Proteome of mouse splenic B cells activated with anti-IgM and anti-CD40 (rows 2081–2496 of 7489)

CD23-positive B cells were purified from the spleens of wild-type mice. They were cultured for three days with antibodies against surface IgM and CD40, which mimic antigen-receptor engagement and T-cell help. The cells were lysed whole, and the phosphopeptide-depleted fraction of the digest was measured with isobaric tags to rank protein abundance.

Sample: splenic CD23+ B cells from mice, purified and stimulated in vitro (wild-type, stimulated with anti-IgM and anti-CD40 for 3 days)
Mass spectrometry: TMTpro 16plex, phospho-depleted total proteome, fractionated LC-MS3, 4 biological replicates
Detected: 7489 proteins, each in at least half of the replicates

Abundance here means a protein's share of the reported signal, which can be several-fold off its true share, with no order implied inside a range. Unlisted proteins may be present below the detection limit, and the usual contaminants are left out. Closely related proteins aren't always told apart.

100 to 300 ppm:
Aak1 (AP2-associated protein kinase 1); Aamp (Angio-associated migratory protein); Abcb7 (Iron-sulfur clusters transporter ABCB7, mitochondrial); Acat2 (Acetyl-CoA acetyltransferase, cytosolic); Acsf3 (Malonate--CoA ligase ACSF3, mitochondrial); Adss1 (Adenylosuccinate synthetase isozyme 1); Agfg1 (Arf-GAP domain and FG repeat-containing protein 1); Ago1 (Eif2c1 protein); Agps (Alkylglycerone-phosphate synthase); Aim2 (Interferon-inducible protein AIM2); Akap11 (A kinase (PRKA) anchor protein 11); Akap8l (A-kinase anchor protein 8-like); Aldh7a1 (Alpha-aminoadipic semialdehyde dehydrogenase); Anapc2 (Anaphase-promoting complex subunit 2); Ankrd11 (Ankrd11 protein); Ankzf1 (Ankyrin repeat and zinc finger domain-containing protein 1); Apmap (Adipocyte plasma membrane-associated protein); Araf (Serine/threonine-protein kinase A-Raf); Arf4 (ADP-ribosylation factor 4); Arf6 (ADP-ribosylation factor 6); Arfrp1 (ADP-ribosylation factor-related protein 1); Arhgap12 (Rho GTPase-activating protein 12); ARHGAP15 (ARHGAP15); Arid3a (AT-rich interactive domain-containing protein 3A); Arl3 (Uncharacterized protein); Armc10 (Armadillo repeat-containing protein 10); Asrgl1 (Isoaspartyl peptidase/L-asparaginase).
Babam2 (BRISC and BRCA1-A complex member 2); Bach2 (Transcription regulator protein BACH2); Bag1 (BAG family molecular chaperone regulator 1); Baiap2 (Brain-specific angiogenesis inhibitor 1-associated protein 2); Bcas3 (BCAS3 microtubule associated cell migration factor); Bcor (BCL-6 corepressor); Becn1 (Beclin-1); Bicd2 (Protein bicaudal D homolog 2); Bicra (BRD4-interacting chromatin-remodeling complex-associated protein); Blm (DNA helicase); Blvra (Biliverdin reductase A); Blvrb (Flavin reductase (NADPH)); Bmp2k (BMP-2-inducible protein kinase); Brca1 (Breast cancer type 1 susceptibility protein homolog); Brd7 (Bromodomain-containing protein 7); Btd (Biotinidase); Bub1b (Mitotic checkpoint serine/threonine-protein kinase BUB1 beta); Bysl (Bystin); Capn2 (Calpain-2 catalytic subunit); Cc2d1a (Coiled-coil and C2 domain-containing protein 1A); Cd72 (B-cell differentiation antigen CD72); Cdan1 (Codanin-1); Cdc123 (Translation initiation factor eIF2 assembly protein); Cdc16 (Cell division cycle protein 16 homolog); Cdca2 (Cell division cycle-associated protein 2); Cdk6 (Cyclin-dependent kinase 6); Cep135 (Centrosomal protein of 135 kDa).
Cep97 (Centrosomal protein of 97 kDa); Cfdp1 (Craniofacial development protein 1); Chd1l (Chromodomain-helicase-DNA-binding protein 1-like); Chtf18 (Chromosome transmission fidelity protein 18 homolog); Clint1 (Clathrin interactor 1); Coasy (Bifunctional coenzyme A synthase); Cobll1 (Cordon-bleu protein-like 1); Cog8 (Conserved oligomeric Golgi complex subunit 8); Commd5 (COMM domain-containing protein 5); COX2 (Cytochrome c oxidase subunit 2); Cr1l (Complement component receptor 1-like protein); Crlf3 (Cytokine receptor-like factor 3); Crybg3 (Beta/gamma crystallin domain-containing protein 3); Csnk2a1 (Casein kinase II subunit alpha); Ctsh (Pro-cathepsin H); Cwf19l1 (CWF19-like protein 1); Dars2 (Aspartate--tRNA ligase, mitochondrial); Dcaf5 (WD_REPEATS_REGION domain-containing protein); Dcaf8 (DDB1- and CUL4-associated factor 8); Dctn4 (Uncharacterized protein); Dennd5b (DENN domain-containing protein 5B); Dera (Deoxyribose-phosphate aldolase); Dhrs7 (Dehydrogenase/reductase SDR family member 7); Dhx58 (ATP-dependent RNA helicase DHX58); Diaph3 (Diaphanous homolog 3 (Drosophila)); Dlat (Dihydrolipoyllysine-residue acetyltransferase component of pyruvate dehydrogenase complex, mitochondrial); Dlg1 (Disks large homolog 1).
Dlst (Dihydrolipoyllysine-residue succinyltransferase component of 2-oxoglutarate dehydrogenase complex, mitochondrial); Dnpep (Aspartyl aminopeptidase); Dnttip1 (Deoxynucleotidyltransferase terminal-interacting protein 1); Dynll1 (Dynein light chain 1, cytoplasmic); Dyrk1a (Dual-specificity kinase); E2f4 (Transcription factor E2F4); Ebna1bp2 (Probable rRNA-processing protein EBP2); Echs1 (Enoyl-CoA hydratase, mitochondrial); Edf1 (Endothelial differentiation-related factor 1); Edrf1 (Erythroid differentiation-related factor 1); Efr3a (Protein EFR3 homolog A); Eif1ax (Eukaryotic translation initiation factor 1A, X-chromosomal); Eif2b5 (Translation initiation factor eIF2B subunit epsilon); Eif3k (Eukaryotic translation initiation factor 3 subunit K); Eif4enif1 (Eukaryotic translation initiation factor 4E transporter); Eipr1 (EARP and GARP complex-interacting protein 1); Eml2 (Echinoderm microtubule-associated protein-like 2); Emsy (BRCA2-interacting transcriptional repressor EMSY); Epb41 (Protein 4.1); Epg5 (Ectopic P granules protein 5 homolog); Ercc4 (DNA repair endonuclease XPF); Erlin2 (Erlin-2); Etfb (Electron transfer flavoprotein subunit beta); Exosc5 (Exosome complex component RRP46); Faf2 (FAS-associated factor 2); Fam120c (Constitutive coactivator of PPAR-gamma-like protein 2); Fars2 (Phenylalanine--tRNA ligase, mitochondrial).
Fip1l1 (Pre-mRNA 3'-end-processing factor FIP1); Fkbp8 (Peptidyl-prolyl cis-trans isomerase FKBP8); Focad (Focadhesin); Foxp4 (Forkhead box protein P4); Galk2 (Uncharacterized protein); Ganc (Neutral alpha-glucosidase C); Gatad2b (Transcriptional repressor p66-beta); Gclc (Glutamate--cysteine ligase catalytic subunit); Gdi1 (Rab GDP dissociation inhibitor alpha); Gga3 (ADP-ribosylation factor-binding protein GGA3); Ggct (Gamma-glutamylcyclotransferase); Gimap9 (GTPase IMAP family member 9); Gins3 (DNA replication complex GINS protein PSF3); Gk (Glycerol kinase); Glcci1 (Glucocorticoid-induced transcript 1 protein); Gltp (GLTP domain-containing protein); Gm43738 (Predicted gene 43738); Gm7324 (Predicted gene 7324); Gmds (GDP-mannose 4,6 dehydratase); Gmppa (NTP_transferase domain-containing protein); Gnl3l (Guanine nucleotide-binding protein-like 3-like protein); Golga4 (Golgin subfamily A member 4); Gpatch4 (G patch domain-containing protein 4); Gpd1l (Glycerol-3-phosphate dehydrogenase 1-like protein); Gps1 (COP9 signalosome complex subunit 1); Grk6 (G protein-coupled receptor kinase); Gsdmd (GasderminD-1).
Gtf2h4 (General transcription factor IIH subunit 4); Gys1 (Glycogen [starch] synthase, muscle); Hacl1 (2-hydroxyacyl-CoA lyase 1); Hat1 (Histone acetyltransferase type B catalytic subunit); Haus5 (HAUS augmin-like complex subunit 5); Haus6 (HAUS augmin-like complex, subunit 6); Haus7 (HAUS augmin-like complex subunit 7); Helz (Probable helicase with zinc finger domain); Hira (Protein HIRA); Hmbs (Hydroxymethylbilane synthase); Hnrnpa0 (Heterogeneous nuclear ribonucleoprotein A0); Hnrnph2 (Heterogeneous nuclear ribonucleoprotein H2); Hnrnph3 (Heterogeneous nuclear ribonucleoprotein H3); Hps5 (BLOC-2 complex member HPS5); Hsd17b11 (Estradiol 17-beta-dehydrogenase 11); Hsd17b4 (Peroxisomal multifunctional enzyme type 2); Hsdl2 (Hydroxysteroid dehydrogenase-like protein 2); Hspbap1 (HSPB1-associated protein 1); Hvcn1 (Voltage-gated hydrogen channel 1); Idh2 (Isocitrate dehydrogenase [NADP], mitochondrial); Igbp1 (Immunoglobulin-binding protein 1); Ino80 (Chromatin-remodeling ATPase INO80); Ints14 (Integrator complex subunit 14); Irf2 (Interferon regulatory factor); Irgm1 (Immunity related GTPase m1); Itgb1 (Integrin beta-1); Iws1 (Protein IWS1 homolog).
Jakmip1 (Janus kinase and microtubule-interacting protein 1); Kat8 (Histone acetyltransferase KAT8); Kdm2a (Lysine-specific demethylase 2A); Kdm6a (Lysine-specific demethylase 6A); Kif2a (Kinesin-like protein KIF2A); Kif2c (Kinesin-like protein KIF2C); Kifc5b (Kinesin-like protein); Kpna2 (Importin subunit alpha); Kynu (Kynureninase); Larp4b (La-related protein 4B); Lbr (Delta(14)-sterol reductase LBR); Lrch3 (DISP complex protein LRCH3); Lrch4 (Leucine-rich repeat and calponin homology domain-containing protein 4); Lrrc47 (Leucine rich repeat containing 47); Lrrc57 (Uncharacterized protein); Lrrc59 (Leucine-rich repeat-containing protein 59); Mad2l1 (MAD2 mitotic arrest deficient-like 1 (Yeast)); Man2b1 (Alpha-mannosidase); Mbd1 (Methyl-CpG-binding domain protein 1); Mbd3 (Methyl-CpG-binding domain protein 3); Mcts1 (Malignant T-cell-amplified sequence 1); Med13 (Mediator of RNA polymerase II transcription subunit 13); Med16 (Mediator of RNA polymerase II transcription subunit 16); Men1 (Menin); Mettl13 (eEF1A lysine and N-terminal methyltransferase); Mmut (Methylmalonyl-CoA mutase, mitochondrial); Mpeg1 (Macrophage-expressed gene 1 protein).
Mphosph8 (M-phase phosphoprotein 8); Mpst (3-mercaptopyruvate sulfurtransferase); Mrpl13 (Mrpl13 protein); Mrpl15 (Large ribosomal subunit protein uL15m); Mrpl3 (Large ribosomal subunit protein uL3m); Mrps15 (Small ribosomal subunit protein uS15m); Mrps30 (Large ribosomal subunit protein mL65); Mrtfb (Mkl2 protein); Mrto4 (Ribosome assembly factor mrt4); Mtmr1 (Phosphatidylinositol-3-phosphate phosphatase MTMR1); Mtpap (Poly(A) RNA polymerase, mitochondrial); Myg1 (MYG1 exonuclease); Naa10 (N-alpha-acetyltransferase 10); Naxd (ATP-dependent (S)-NAD(P)H-hydrate dehydratase); Ncbp3 (Nuclear cap-binding protein subunit 3); Ncf4 (Neutrophil cytosol factor 4); Ndufa7 (NADH dehydrogenase [ubiquinone] 1 alpha subcomplex subunit 7); Ndufa9 (NADH dehydrogenase [ubiquinone] 1 alpha subcomplex subunit 9, mitochondrial); Ndufaf1 (Complex I intermediate-associated protein 30, mitochondrial); Ndufs4 (NADH dehydrogenase [ubiquinone] iron-sulfur protein 4, mitochondrial); Ndufv2 (NADH dehydrogenase [ubiquinone] flavoprotein 2, mitochondrial); Nedd4 (E3 ubiquitin-protein ligase NEDD4); Nelfcd (Negative elongation factor D); Nfrkb (Nuclear factor related to kappa-B-binding protein); Nfs1 (Cysteine desulfurase); Nle1 (Notchless protein homolog 1); Nmd3 (60S ribosomal export protein NMD3).
Nmral1 (NmrA-like family domain-containing protein 1); Noc2l (Nucleolar complex protein 2 homolog); Nol6 (Nucleolar protein 6); Nop9 (Nucleolar protein 9); Notch2 (Neurogenic locus notch homolog protein 2); Nr3c1 (Glucocorticoid receptor); Nt5c2 (Cytosolic purine 5'-nucleotidase); Nt5c3b (7-methylguanosine phosphate-specific 5'-nucleotidase); Nufip2 (FMR1-interacting protein NUFIP2); Nup37 (Nucleoporin Nup37); Nup85 (Nuclear pore complex protein Nup85); Nusap1 (Nucleolar and spindle-associated protein 1); Odr4 (Protein odr-4 homolog); Ofd1 (Oral-facial-digital syndrome 1 protein homolog); Osbpl11 (Oxysterol-binding protein); Ostf1 (Osteoclast-stimulating factor 1); P4ha1 (Prolyl 4-hydroxylase subunit alpha-1); Patl1 (Protein PAT1 homolog 1); Pcx (Pyruvate carboxylase); Pdcd5 (Programmed cell death 5); Pdcl3 (Phosducin-like protein 3); Pdlim1 (PDZ and LIM domain protein 1); Pdzd8 (PDZ domain-containing protein 8); Pebp1 (Phosphatidylethanolamine binding protein 1); Pex1 (Peroxisomal ATPase PEX1); Pex14 (Peroxisomal membrane protein PEX14); Pex5 (Peroxisomal targeting signal 1 receptor).
Pgm3 (Phosphoacetylglucosamine mutase); Pgp (Glycerol-3-phosphate phosphatase); Phf14 (PHD finger protein 14); Pigs (GPI-anchor transamidase component PIGS); Pik3c2a (Phosphatidylinositol-4-phosphate 3-kinase); Pitpnb (Phosphatidylinositol transfer protein beta isoform); Pld4 (5'-3' exonuclease PLD4); Plekho2 (Pleckstrin homology domain-containing family O member 2); Pola2 (DNA polymerase alpha subunit B); Pole2 (DNA polymerase epsilon subunit 2); Polr3c (DNA-directed RNA polymerase III subunit RPC3); Polr3e (Uncharacterized protein); Pou2f2 (POU domain, class 2, transcription factor 2); Ppif (Peptidyl-prolyl cis-trans isomerase F, mitochondrial); Ppih (Peptidyl-prolyl cis-trans isomerase); Ppp3r1 (Calcineurin subunit B type 1); Ppp4r3b (Serine/threonine-protein phosphatase 4 regulatory subunit 3B); Prcp (Lysosomal Pro-X carboxypeptidase); Prkce (Protein kinase C epsilon type); Prkd2 (Serine/threonine-protein kinase D2); Prmt7 (Protein arginine N-methyltransferase 7); Prmt9 (Protein arginine N-methyltransferase 9); Psap (Uncharacterized protein); Psmb10 (Proteasome subunit beta); Psmc1 (26S proteasome regulatory subunit 4); Psmd4 (26S proteasome non-ATPase regulatory subunit 4); Ptges3 (Prostaglandin E synthase 3).
Ptgr3 (Prostaglandin reductase-3); Ptprj (Protein-tyrosine-phosphatase); Pus1 (Pseudouridylate synthase 1 homolog); Pus3 (tRNA pseudouridine(38/39) synthase); Pus7l (Pseudouridylate synthase PUS7L); Q3TMV8 (DCN1-like protein); Q8R3Y5 (Uncharacterized protein C19orf47 homolog); QNG1 (Queuosine 5'-phosphate N-glycosylase/hydrolase); Rab14 (Ras-related protein Rab-14); Rab30 (Ras-related protein Rab-30); Rai1 (Retinoic acid-induced protein 1); Ralgps2 (Ras-specific guanine nucleotide-releasing factor RalGPS2); Ranbp1 (RanBD1 domain-containing protein); Rap2c (Ras-related protein Rap-2c); Rapgef1 (Guanine nucleotide exchange factor); Rasa3 (Ras GTPase-activating protein 3); Rbbp4 (Histone-binding protein RBBP4); Rbm45 (RNA-binding protein 45); Rdh11 (Retinol dehydrogenase 11); Rfx1 (MHC class II regulatory factor RFX1); Rhof (Rho-related GTP-binding protein RhoF); Ric8a (Chaperone Ric-8A); Rictor (Rapamycin-insensitive companion of mTOR); Riok1 (Serine/threonine-protein kinase RIO1); Riox2 (Ribosomal oxygenase 2); Ripor2 (Rho family-interacting cell polarization regulator 2); Rmc1 (Mic1 domain-containing protein).
Rnf14 (E3 ubiquitin-protein ligase RNF14); Rpap1 (RNA polymerase II-associated protein 1); Rpl21 (Large ribosomal subunit protein eL21); Rpl22 (Ribosomal protein L22); Rpl7l1 (Large ribosomal subunit protein uL30-like 1); Rplp1 (Ribosomal protein, large, P1); Rpp30 (Ribonuclease P protein subunit p30); Rpp40 (Ribonuclease P protein subunit p40); Rps11 (40S ribosomal protein S11); Rps13 (40S ribosomal protein S13); Rrp1b (Ribosomal RNA processing protein 1 homolog B); Rrp8 (Ribosomal RNA-processing protein 8); Rsl1d1 (Ribosomal L1 domain-containing protein 1); Rsu1 (Ras suppressor protein 1); Rtca (RNA 3'-terminal phosphate cyclase); Sacs (Sacsin); Sap30bp (SAP30-binding protein); Sars2 (Serine--tRNA ligase, mitochondrial); Satb1 (DNA-binding protein SATB1); Scly (Selenocysteine lyase); Sde2 (Splicing regulator SDE2); Sdf4 (45 kDa calcium-binding protein); Senp3 (Sentrin-specific protease 3); Senp6 (Sentrin-specific protease 6); Sf3a2 (Sf3a2 protein); Sgpl1 (MKIAA1252 protein); Sgta (Small glutamine-rich tetratricopeptide repeat-containing protein alpha).
Sh3bgrl (Adapter Sh3bgrl); Sirpa (Signal-regulatory protein alpha); Sirt2 (NAD-dependent protein deacetylase sirtuin-2); Slc25a11 (Uncharacterized protein); Slc38a1 (Sodium-coupled neutral amino acid symporter 1); Smad2 (Mothers against decapentaplegic homolog 2); Smap2 (Stromal membrane-associated protein 2); Smarcad1 (SWI/SNF-related matrix-associated actin-dependent regulator of chromatin subfamily A containing DEAD/H box 1); Snrpe (Small nuclear ribonucleoprotein E); Snx11 (Sorting nexin-11); Snx17 (Sorting nexin-17); Snx27 (Sorting nexin-27); Snx30 (Sorting nexin-30); Sp1 (Transcription factor Sp1); Sqstm1 (Sequestosome-1); Srpk1 (Protein kinase domain-containing protein); Srpk2 (SRSF protein kinase 2); Srprb (Signal recognition particle receptor subunit beta); Srsf3 (Serine/arginine-rich splicing factor 3); Ssh2 (Protein phosphatase Slingshot homolog 2); Ssr1 (Signal sequence receptor subunit alpha); Stam (Uncharacterized protein); Stau1 (Uncharacterized protein); Sting1 (Stimulator of interferon genes protein); Stoml2 (Stomatin-like protein 2, mitochondrial); Strn4 (Striatin-4); Stub1 (E3 ubiquitin-protein ligase CHIP).
Tacc3 (Transforming acidic coiled-coil-containing protein 3); Taf5l (WD_REPEATS_REGION domain-containing protein); Tap2 (Uncharacterized protein); Tapbp (Tapasin); Tbc1d9b (TBC1 domain family member 9B); Tbce (Tubulin-specific chaperone E); Telo2 (Telomere length regulation protein TEL2 homolog); Terf2ip (Telomeric repeat-binding factor 2-interacting protein 1); Tfam (Transcription factor A, mitochondrial); Tfb1m (Dimethyladenosine transferase 1, mitochondrial); Tfg (TFG protein); Tgfb1 (Transforming growth factor beta); Timm50 (Mitochondrial import inner membrane translocase subunit TIM50); Tmem214 (Transmembrane protein 214); Tnfaip3 (Ubiquitinyl hydrolase 1); Tor3a (Torsin-3A); Trappc9 (Trafficking protein particle complex subunit 9); Trim21 (E3 ubiquitin-protein ligase TRIM21); Trim56 (E3 ubiquitin-protein ligase TRIM56); Trip4 (Activating signal cointegrator 1); Trmu (Mitochondrial tRNA-specific 2-thiouridylase 1); Trpv2 (Transient receptor potential cation channel subfamily V member 2); Tsc2 (Tuberin); Ttc38 (Tetratricopeptide repeat protein 38); Tti2 (TELO2-interacting protein 2); Ttk (Dual specificity protein kinase TTK); Tut1 (Speckle targeted PIP5K1A-regulated poly(A) polymerase).
Txlng (Gamma-taxilin); Uba5 (Ubiquitin-like modifier-activating enzyme 5); Ubap2 (Ubiquitin-associated protein 2); Ube2k (E2 ubiquitin-conjugating enzyme); Ube2l3 (UBC core domain-containing protein); Ube3c (Ubiquitin-protein ligase E3C); Ubqln2 (Ubiquilin-2); Ufsp2 (Ufm1-specific protease 2); Uqcrfs1 (Cytochrome b-c1 complex subunit Rieske, mitochondrial); Uri1 (Unconventional prefoldin RPB5 interactor); Usp16 (Ubiquitin carboxyl-terminal hydrolase 16); Usp36 (Ubiquitin carboxyl-terminal hydrolase 36); Utp18 (U3 small nucleolar RNA-associated protein 18 homolog); Vps18 (Vacuolar protein sorting-associated protein 18 homolog); Vps29 (Vacuolar protein sorting-associated protein 29); Vps51 (Vacuolar protein sorting-associated protein 51 homolog); Vps53 (Vacuolar protein sorting-associated protein 53 homolog); Was (Actin nucleation-promoting factor WAS); Wdr44 (WD repeat-containing protein 44); Wdr7 (WD repeat-containing protein 7); Wdr70 (WD repeat-containing protein 70); Wrnip1 (ATPase WRNIP1); Xrcc1 (DNA repair protein XRCC1); Yeats2 (YEATS domain-containing protein 2); Ythdc2 (3'-5' RNA helicase YTHDC2); Ythdf1 (YTH domain-containing family protein 1); Yy1 (Transcriptional repressor protein YY1).
Zbp1 (Z-DNA-binding protein 1); Zbtb11 (Zinc finger and BTB domain-containing protein 11); Zbtb8os (Protein archease); Zc3h4 (Zinc finger CCCH domain-containing protein 4); Zc3h7a (Zinc finger CCCH type-containing 7 A); Zfp800 (Zinc finger protein 800); Zmpste24 (CAAX prenyl protease 1 homolog); Znf281 (Zinc finger protein 281); Znf598 (E3 ubiquitin-protein ligase ZNF598); Zranb3 (DNA annealing helicase and endonuclease ZRANB3); Zwilch (Protein zwilch homolog).